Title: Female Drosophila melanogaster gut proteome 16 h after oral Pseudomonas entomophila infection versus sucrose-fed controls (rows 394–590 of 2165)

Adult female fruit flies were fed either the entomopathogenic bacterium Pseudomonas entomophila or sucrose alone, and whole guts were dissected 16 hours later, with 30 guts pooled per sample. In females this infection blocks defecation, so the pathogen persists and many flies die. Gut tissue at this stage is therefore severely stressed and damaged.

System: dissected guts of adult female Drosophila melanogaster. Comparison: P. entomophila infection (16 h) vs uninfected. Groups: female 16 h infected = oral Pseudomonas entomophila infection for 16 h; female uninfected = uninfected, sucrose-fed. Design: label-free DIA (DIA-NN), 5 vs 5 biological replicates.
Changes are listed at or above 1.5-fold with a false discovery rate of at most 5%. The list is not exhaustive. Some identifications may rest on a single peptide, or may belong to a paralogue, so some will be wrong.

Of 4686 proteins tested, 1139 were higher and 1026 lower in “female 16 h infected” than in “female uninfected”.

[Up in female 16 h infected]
  Dmel\CG11835, Transcription factor BTF3: 3.1×, 5/5 agree
  Sumo, Small ubiquitin-related modifier: 3.1×, 5/5 agree
  BEST:GH11240, Bifunctional purine biosynthesis protein ATIC: 3.1×, 5/5 agree
  Ski6, FI07225p: 3.1×, 5/5 agree
  Dmel\CG6067, Peptidase S1 domain-containing protein: 3.1×, 5/5 agree
  cact, NF-kappa-B inhibitor cactus: 3.1×, 5/5 agree
  anon-EST:Posey214, NADH dehydrogenase [ubiquinone] flavoprotein 3, mitochondrial: 3.1×, 5/5 agree
  Bap55, Brahma associated protein 55kD: 3.1×, 5/5 agree
  GstE11, Glutathione S transferase E11, isoform A: 3×, 5/5 agree
  Cyp305a1, Probable cytochrome P450 305a1: 3×, 5/5 agree
  sra, Protein sarah: 3×, 3/3 agree
  PPO1, tyrosinase: 3×, 5/5 agree
  Rrp40, Exosome complex component RRP40: 3×, 5/5 agree
  Etf-QO, Electron transfer flavoprotein-ubiquinone oxidoreductase: 3×, 5/5 agree
  Coq6, Ubiquinone biosynthesis monooxygenase COQ6, mitochondrial: 3×, 5/5 agree
  Cs1, Probable citrate synthase, mitochondrial: 3×, 5/5 agree
  CG17896, Probable methylmalonate-semialdehyde/malonate-semialdehyde dehydrogenase [acylating], mitochondrial: 3×, 5/5 agree
  Sec23, Protein transport protein SEC23: 3×, 5/5 agree
  Men-b, Malic enzyme: 3×, 5/5 agree
  Dmel\CG13907, GH22266p: 3×, 5/5 agree
  yki, Transcriptional coactivator yorkie: 3×, 4/4 agree
  Dmel\CG5290, FI02004p: 3×, 5/5 agree
  Vha68-1/Vha68-2, V-type proton ATPase catalytic subunit A isoform 1: 3×, 5/5 agree
  ProRS-m, Proline--tRNA ligase: 3×, 5/5 agree
  Idgf3, Chitinase-like protein Idgf3: 2.9×, 5/5 agree
  Akap200, A-kinase anchor protein 200: 2.9×, 5/5 agree
  Pfas, Phosphoribosylformylglycinamidine synthase: 2.9×, 5/5 agree
  Had1, Beta hydroxy acid dehydrogenase 1, isoform A: 2.9×, 5/5 agree
  Ugt35B1, UDP-glucuronosyltransferase: 2.9×, 5/5 agree
  by, Blistery, isoform A: 2.9×, 5/5 agree
  Adk2, Adenosine kinase: 2.9×, 5/5 agree
  Dm_2L:23546, Uncharacterized protein, isoform E: 2.9×, 5/5 agree
  Dmel\CG10550, Uncharacterized protein, isoform B: 2.9×, 5/5 agree
  Dmel\CG6830, RE03989p: 2.9×, 5/5 agree
  P5CDh1, Multifunctional fusion protein: 2.9×, 5/5 agree
  ND-49, Complex I-49kD: 2.9×, 5/5 agree
  Gs2, Glutamine synthetase 2 cytoplasmic: 2.9×, 5/5 agree
  Mdh1, Malate dehydrogenase: 2.9×, 5/5 agree
  U2af50, Splicing factor U2AF 50 kDa subunit: 2.9×, 5/5 agree
  beta-PheRS, Phenylalanine--tRNA ligase beta subunit: 2.8×, 5/5 agree
  Cpsf5, Cleavage and polyadenylation specificity factor subunit 5: 2.8×, 5/5 agree
  Dmel\CG1674, Uncharacterized protein, isoform L: 2.8×, 5/5 agree
  Syx4, Syntaxin-4: 2.8×, 5/5 agree
  c(3)G, Crossover suppressor on 3 of Gowen: 2.8×, 5/5 agree
  PAN2, PAN2-PAN3 deadenylation complex catalytic subunit PAN2: 2.8×, 5/5 agree
  Vap33, LD30122p: 2.8×, 5/5 agree
  Dmel\CG17109, N-acyl-aliphatic-L-amino acid amidohydrolase: 2.8×, 5/5 agree
  Pp2A-29B, Serine/threonine-protein phosphatase PP2A 65 kDa regulatory subunit: 2.8×, 5/5 agree
  Hsc70-5, Heat shock 70 kDa protein cognate 5: 2.8×, 5/5 agree
  Dmel\CG6833, RNA exonuclease 4: 2.8×, 5/5 agree
  CG15447, LD23009p: 2.8×, 5/5 agree
  Fum1, Fumarate hydratase: 2.8×, 5/5 agree
  SpdS, Spermidine synthase, isoform A: 2.8×, 5/5 agree
  sw, Cytoplasmic dynein 1 intermediate chain: 2.8×, 5/5 agree
  RanGAP, Ran GTPase-activating protein: 2.8×, 5/5 agree
  JYalpha, Sodium/potassium-transporting ATPase subunit alpha: 2.8×, 5/5 agree
  FeCh, Ferrochelatase, mitochondrial: 2.8×, 5/5 agree
  bnb, Protein bangles and beads: 2.8×, 5/5 agree
  Rae1, Protein Rae1: 2.8×, 5/5 agree
  Sec20, IP18173p: 2.8×, 5/5 agree
  CG11134, Probable methylthioribulose-1-phosphate dehydratase: 2.8×, 5/5 agree
  rplA, Large ribosomal subunit protein uL1 from Pseudomonas entomophila: 2.8×, 5/5 agree
  pea/Dhx15, ATP-dependent RNA helicase DHX8: 2.8×, 5/5 agree
  Hsc70Cb, Hsc70Cb, isoform G: 2.8×, 5/5 agree
  Vha68-2, V-type proton ATPase catalytic subunit A isoform 2: 2.7×, 5/5 agree
  CaBP1, Protein disulfide-isomerase A6 homolog: 2.7×, 5/5 agree
  Fib, rRNA 2'-O-methyltransferase fibrillarin: 2.7×, 5/5 agree
  M7BP, Myosin-7a binding protein, isoform M: 2.7×, 5/5 agree
  Psi, P-element somatic inhibitor, isoform C: 2.7×, 5/5 agree

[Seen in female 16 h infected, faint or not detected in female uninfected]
  argC, N-acetyl-gamma-glutamyl-phosphate reductase: 5/5 replicates
  recA, Protein RecA: 5/5 replicates
  nadE, NH(3)-dependent NAD(+) synthetase: 5/5 replicates
  Dmel\CG14131, MIP04801p from Drosophila melanogaster: 4/5 replicates
  glmU, Bifunctional protein GlmU: 5/5 replicates
  accD, Acetyl-coenzyme A carboxylase carboxyl transferase subunit beta: 5/5 replicates
  fbp, Fructose-1,6-bisphosphatase class 1: 5/5 replicates
  yidC, Membrane protein insertase YidC: 5/5 replicates
  atpF, ATP synthase subunit b: 5/5 replicates
  mscL, Large-conductance mechanosensitive channel: 5/5 replicates
  Dmel\CG6184, Uncharacterized protein, isoform F from Drosophila melanogaster: 4/5 replicates
  mnmG, tRNA uridine 5-carboxymethylaminomethyl modification enzyme MnmG: 5/5 replicates
  Dmel\CG14721, Thiamine diphosphokinase from Drosophila melanogaster: 5/5 replicates
  ileS, Isoleucine--tRNA ligase: 5/5 replicates
  leuA, 2-isopropylmalate synthase: 5/5 replicates
  lepA, Elongation factor 4: 5/5 replicates
  clpP, ATP-dependent Clp protease proteolytic subunit: 5/5 replicates
  ubiE, Ubiquinone/menaquinone biosynthesis C-methyltransferase UbiE: 5/5 replicates
  rpmC, Large ribosomal subunit protein uL29: 5/5 replicates
  hisC, Histidinol-phosphate aminotransferase: 5/5 replicates
  opgH, Glucans biosynthesis glucosyltransferase H: 5/5 replicates
  rbfA, Ribosome-binding factor A: 5/5 replicates
  pdxJ, Pyridoxine 5'-phosphate synthase: 5/5 replicates
  ppc, Phosphoenolpyruvate carboxylase: 5/5 replicates
  argH, Argininosuccinate lyase: 5/5 replicates
  lpxC, UDP-3-O-acyl-N-acetylglucosamine deacetylase: 5/5 replicates
  alaS, Alanine--tRNA ligase: 5/5 replicates
  ligA, DNA ligase: 5/5 replicates
  pyrD, Dihydroorotate dehydrogenase (quinone): 5/5 replicates
  htpX, Protease HtpX: 5/5 replicates
  betA, Oxygen-dependent choline dehydrogenase: 4/5 replicates
  AlaRS-m, Alanine--tRNA ligase, mitochondrial from Drosophila melanogaster: 5/5 replicates
  msrA, Peptide methionine sulfoxide reductase MsrA: 5/5 replicates
  murG, UDP-N-acetylglucosamine--N-acetylmuramyl-(pentapeptide) pyrophosphoryl-undecaprenol N-acetylglucosamine transferase: 5/5 replicates
  gpmI, 2,3-bisphosphoglycerate-independent phosphoglycerate mutase: 5/5 replicates
  minE, Cell division topological specificity factor: 5/5 replicates
  purT, Formate-dependent phosphoribosylglycinamide formyltransferase: 5/5 replicates
  proA, Gamma-glutamyl phosphate reductase: 5/5 replicates
  apeB, Probable M18 family aminopeptidase 2: 5/5 replicates
  Gpdh3, Glycerol-3-phosphate dehydrogenase from Drosophila melanogaster: 5/5 replicates
  PSEEN1741, Putative phosphoenolpyruvate synthase regulatory protein: 5/5 replicates
  Rrp46, FI06805p from Drosophila melanogaster: 5/5 replicates
  pheS, Phenylalanine--tRNA ligase alpha subunit: 5/5 replicates
  lectin-24A, Lectin-24A from Drosophila melanogaster: 4/5 replicates
  trpA, Tryptophan synthase alpha chain: 5/5 replicates
  cbpA, Curved DNA-binding protein: 5/5 replicates
  waw, Translation factor waclaw, mitochondrial from Drosophila melanogaster: 5/5 replicates
  CG6108, Uncharacterized protein, isoform O from Drosophila melanogaster: 5/5 replicates
  fabZ, 3-hydroxyacyl-[acyl-carrier-protein] dehydratase FabZ: 5/5 replicates
  botv, Exostosin-3 from Drosophila melanogaster: 5/5 replicates
  gpsA, Glycerol-3-phosphate dehydrogenase [NAD(P)+]: 4/5 replicates
  nusB, Transcription antitermination protein NusB: 5/5 replicates
  purM, Phosphoribosylformylglycinamidine cyclo-ligase: 5/5 replicates
  CG10628, GTP-binding protein 10 homolog from Drosophila melanogaster: 5/5 replicates
  serS, Serine--tRNA ligase: 5/5 replicates
  serC, Phosphoserine aminotransferase: 5/5 replicates
  ispG, 4-hydroxy-3-methylbut-2-en-1-yl diphosphate synthase (flavodoxin): 5/5 replicates
  thiG, Thiazole synthase: 5/5 replicates
  betB, Betaine aldehyde dehydrogenase: 5/5 replicates
  acpP, Acyl carrier protein: 4/5 replicates

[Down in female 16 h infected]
  Dmel\CG8774, Aminopeptidase: 4.9×, 5/5 agree
  Dmel\CG31198, Aminopeptidase: 4.9×, 5/5 agree
  Ance, Angiotensin-converting enzyme: 4.9×, 5/5 agree
  Bace, Beta-site APP-cleaving enzyme, isoform A: 4.8×, 5/5 agree
  Dmel\CG4462, IP21853p: 4.8×, 3/3 agree
  Dmel\CG6052, ABC transporter domain-containing protein: 4.8×, 5/5 agree
  Inx7, Innexin inx7: 4.8×, 5/5 agree
  tobi, RE74917p: 4.8×, 5/5 agree
  Tsp42Eb, Tetraspanin: 4.7×, 5/5 agree
  Dmel\CG9555, Uncharacterized protein, isoform A: 4.7×, 5/5 agree
  Dmel\CG33926, Uncharacterized protein, isoform A: 4.7×, 5/5 agree
  drpr, Protein draper: 4.6×, 5/5 agree
  NAAT1, Sodium-dependent nutrient amino acid transporter 1: 4.6×, 5/5 agree
  BEST:GH09876, GH09876p: 4.5×, 5/5 agree
  carboxypeptidase b1, RE13502p: 4.4×, 5/5 agree
  mt:CoIII, Cytochrome c oxidase subunit 3: 4.4×, 5/5 agree
  Arl6IP1, ADP-ribosylation factor-like protein 6-interacting protein 1: 4.4×, 2/2 agree
  Cht9, Chitinase 9: 4.3×, 5/5 agree
  Desat1, Desaturase 1, isoform A: 4.3×, 4/4 agree
  lectin-37Da, C-type lectin 37Da: 4.3×, 2/2 agree
  CG5134, Uncharacterized protein, isoform A: 4.3×, 5/5 agree
  kappaTry, KappaTry: 4.3×, 5/5 agree
  Picot, Putative inorganic phosphate cotransporter: 4.3×, 5/5 agree
  Dmel\CG11825, Uncharacterized protein, isoform C: 4.3×, 5/5 agree
  Dmel\CG13077, Ascorbate ferrireductase (transmembrane): 4.2×, 3/3 agree
  dpy, Dumpy, isoform Q: 4.2×, 5/5 agree
  Mal-A1, Maltase A1: 4.1×, 5/5 agree
  cdi, Center divider, isoform A: 4.1×, 5/5 agree
  COX6B, Cytochrome c oxidase subunit: 4.1×, 5/5 agree
  Dmel\CG4053, Peptidase S1 domain-containing protein: 4.1×, 5/5 agree
  Dmel\CG6484, GH21490p: 4.1×, 5/5 agree
  CG9416-PA, FXNA-like protease: 4.1×, 5/5 agree
  RluA-2, Pseudouridylate synthase RPUSD2: 4×, 5/5 agree
  beta-Man, Beta-Mannosidase, isoform A: 4×, 5/5 agree
  Dmel\CG3734, RE36938p: 4×, 5/5 agree
  ninaD, FI02050p: 4×, 3/3 agree
  dmGlut, Dietary and metabolic glutamate transporter: 3.9×, 5/5 agree
  Lamp1, Lysosome-associated membrane glycoprotein 5: 3.8×, 5/5 agree
  jbug, Jitterbug, isoform N: 3.8×, 5/5 agree
  CG5240, Peptidase S1 domain-containing protein: 3.8×, 5/5 agree
  Dmel\CG34176, Uncharacterized protein: 3.8×, 5/5 agree
  l(3)72Dp, Folate gamma-glutamyl hydrolase: 3.8×, 5/5 agree
  ORMDL, ORM1-like protein: 3.7×, 2/2 agree
  Ibf2, Insulator binding factor 2: 3.7×, 4/4 agree
  Dmel\CG7458, FI24011p1: 3.7×, 5/5 agree
  CT42567, Putative inorganic phosphate cotransporter: 3.7×, 5/5 agree
  Dmel\CG7992, LP07257p: 3.7×, 5/5 agree
  ZnT63C, Zinc transporter 63C, isoform F: 3.6×, 5/5 agree
  Piezo, Piezo-type mechanosensitive ion channel component: 3.6×, 5/5 agree
  Dmel\CG10912, GH07575p: 3.6×, 5/5 agree
  CG32780, Oligopeptide transporter 1: 3.6×, 5/5 agree
  Dmel\CG31267, Peptidase S1 domain-containing protein: 3.6×, 5/5 agree
  CG8775, glutamyl aminopeptidase: 3.6×, 5/5 agree
  Dmel\CG44014, Uncharacterized protein: 3.6×, 5/5 agree
  Acbp1, Acyl-CoA binding protein 1, isoform A: 3.6×, 5/5 agree
  MFS14, Putative inorganic phosphate cotransporter: 3.5×, 5/5 agree
  Sod3, Extracellular superoxide dismutase [Cu-Zn]: 3.5×, 5/5 agree
  Acbp3, Acyl-CoA binding protein 3, isoform A: 3.5×, 5/5 agree
  ATPsynCF6, ATP synthase-coupling factor 6, mitochondrial: 3.5×, 5/5 agree
  betaGlu, Beta-glucuronidase: 3.5×, 5/5 agree
  Psn, Presenilin homolog: 3.4×, 5/5 agree
  Dmel\CG17841, BcDNA.GH12326: 3.4×, 5/5 agree
  Dmel\CG1208, Uncharacterized protein, isoform C: 3.4×, 5/5 agree
  Dmel\CG7408, Uncharacterized protein, isoform B: 3.4×, 5/5 agree
  Tsp42Ec, Tetraspanin: 3.4×, 5/5 agree
  Dmel\CG42488, Transmembrane protein 141: 3.4×, 4/4 agree
  Oseg2, Intraflagellar transport protein 172 homolog: 3.4×, 5/5 agree
  Cyp4ac2, Probable cytochrome P450 4ac2: 3.4×, 2/2 agree